## Mitd1 (MIT domain-containing protein 1) in Rattus norvegicus

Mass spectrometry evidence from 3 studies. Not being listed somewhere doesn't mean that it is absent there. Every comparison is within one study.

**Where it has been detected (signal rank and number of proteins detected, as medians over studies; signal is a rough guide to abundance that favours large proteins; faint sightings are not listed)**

cultured neuronal cells  no. 3500 of 6300 (1 study)
INS-1E cells  no. 6100 of 10000 (1 study)

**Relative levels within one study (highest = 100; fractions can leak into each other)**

fractions of INS-1E cells: cytoplasm 100, whole 25, membranes 6, nucleus 3

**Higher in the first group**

ATG5 knockout vs wild type — rat PC12 cells (total cell lysate) — 3x (n=3)

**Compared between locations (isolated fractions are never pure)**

cytoplasm vs total lysate — Rattus norvegicus INS-1E cells — 3x higher (n=3)